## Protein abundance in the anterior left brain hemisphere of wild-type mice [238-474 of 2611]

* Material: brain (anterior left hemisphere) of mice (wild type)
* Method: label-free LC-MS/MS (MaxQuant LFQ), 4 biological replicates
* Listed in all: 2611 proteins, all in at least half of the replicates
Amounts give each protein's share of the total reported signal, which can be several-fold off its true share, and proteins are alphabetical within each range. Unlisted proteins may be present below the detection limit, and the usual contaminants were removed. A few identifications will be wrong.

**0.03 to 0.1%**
Acly; Acot13; Actr2; Actr3; Add2; Ahcy; Ahcyl1; Akr1a1; Aldh2; Aldh5a1; Aldh6a1; Aldh7a1.
Ank2; Anxa6; Ap1b1; Ap2a2; Ap2s1; Arpc1a; Arpc2; Arpc3; Arpc5l; Atp2b1; Atp2b2; Atp5f1d.
Atp5me; Atp5pf; Atp6v1c1; Atp6v1d; Atp6v1f; Bcan; Cadm3; Cadps; Calr; Camkv; Cand1; Cap2.
Capzb; Cbr1; Cct2; Cct3; Cct6a; Cdc42; Clcn3; Cltb; Cmpk1; Cnrip1; Cntn1; Cox5b.
Cox6a1; Cox7a2; Crip2; Crym; Ctsd; Cyfip2; Cyria; Dctn2; Ddt; Ddx39b; Dlg2; Dlg4.
Dmtn; Dnaja2; Dnm1l; Dpysl3; Dpysl5; Dync1h1; Dynlrb1; Eef1g; Eef2; Eif1; Eif4a2; Eif4h.
Eif5a; Epb41l2; Epb41l3; Esd; Etfa; Fabp5; Fkbp1a; Fth1; Fxyd6; Gabrg2; Gad2; Gatd3.
Gdi2; Gfap; Glo1; Gls; Gltp; Gnai1; Gnb2; Gpd2; Gstm5; Hapln4; Hdhd2; Hnrnpa1.
Hnrnph2; Hnrnpl; Hnrnpu; Homer1; Hpcal4; Hprt1; Hspa12a; Hspa4l; Hspa5; Hsph1; Idh3b; Immt.
Impa1; Kcnab2; Lamc1; Map1b; Map1lc3a; Map1lc3b; Map2; Map2k1; Mapre2; Mapre3; Matr3; Mog.
Msn; Myh10; Myl12b; Nap1l1; Napg; Ncam1; Ncan; Ncdn; Ndufa12; Ndufa13; Ndufa5; Ndufa6.
Ndufa9; Ndufb8; Ndufb9; Ndufs1; Ndufs2; Ndufs3; Ndufs8; Ndufv1; Ndufv2; Necap1; Nedd8; Nipsnap1.
Nipsnap2; Npepps; Npm1; Nrgn; Ogdh; Ogdhl; Ola1; Omg; Pafah1b2; Park7; Pc; Pcbp1.
Pcbp2; Pdxk; Pea15; Pfkl; Pfkp; Phb1; Phb2; Phgdh; Phyhip; Pitpna; Ppa1; Ppp1ca.
Ppp1cb; Ppp2r2a; Ppp3r1; Prdx3; Prkcb; Prkcg; Prps1; Psap; Psat1; Psma5; Ptprz1; Qars1.
Rab10; Rab14; Rab1b; Rab3a; Rab4b; Rac1; Rack1; Rap1gds1; Rplp2; Rps25; Rpsa; Rtn1.
Rtn4; Scrn1; Sdhb; Septin11; Septin8; Set; Sfxn3; Sh3glb2; Sirpa; Slc12a5; Slc17a7; Slc25a11.
Slc25a22; Slc3a2; Sptbn2; Srsf3; Stip1; Stx1a; Stx1b; Sucla2; Sv2a; Synj1; Tagln3; Tcp1.
Timm13; Tjp2; Tmod2; Tmsb10; Tom1l2; Tpm1; Tpm3-rs7; Tpt1; Tubb2b; Tufm; Uba52/Rps27a/Ubb/…; Ube2n.
Ube2v2; Ubqln2; Uqcr10; Uqcrfs1; Uqcrq; Usp5; Vcan; Vcp; Vim.